# T-complex protein 1 subunit alpha (JEQ12_018984) in Ovis aries

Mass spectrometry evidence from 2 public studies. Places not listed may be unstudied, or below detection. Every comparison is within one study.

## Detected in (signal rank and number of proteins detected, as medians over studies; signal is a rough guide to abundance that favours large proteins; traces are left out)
- liver  #480 of 4800 (1 study)

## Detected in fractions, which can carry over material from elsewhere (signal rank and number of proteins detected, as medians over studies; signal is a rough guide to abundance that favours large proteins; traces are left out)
- amniotic epithelial cells, culture medium  #270 of 2400 (1 study)
- amniotic epithelial cells, microvesicle-depleted culture medium  #500 of 2100 (1 study)